# SMUG1 (Single-strand-selective monofunctional uracil-DNA glycosylase 1) in Sus scrofa

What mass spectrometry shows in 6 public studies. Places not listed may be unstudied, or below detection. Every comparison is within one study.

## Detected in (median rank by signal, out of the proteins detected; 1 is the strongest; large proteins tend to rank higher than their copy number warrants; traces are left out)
  lung [#2300 of 4600 (1 study)]
  longissimus dorsi muscle [#2500 of 5100 (1 study)]
  pancreas [#3300 of 6500 (2 studies, 3000 to 3600)]
  endometrium [#3300 of 5100 (1 study)]
  lung [#3700 of 6100 (1 study)]

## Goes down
  6 months vs 0 months old, large-body Lijiang pigs [longissimus dorsi muscle of large-body Lijiang pigs]: 5x (n=3)
  6 months vs 0 months old, small-body Lijiang pigs [longissimus dorsi muscle of small-body Lijiang pigs]: 4.9x (n=3)